Title: si:ch211-191j22.3, Danio rerio

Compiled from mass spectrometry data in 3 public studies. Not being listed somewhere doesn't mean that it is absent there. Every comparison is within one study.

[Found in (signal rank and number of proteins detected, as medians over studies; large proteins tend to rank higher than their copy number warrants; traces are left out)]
endothelial cells  no. 630 of 2000 (1 study)
larval trunk  no. 2700 of 5700 (1 study)
larva  no. 3700 of 6000 (1 study)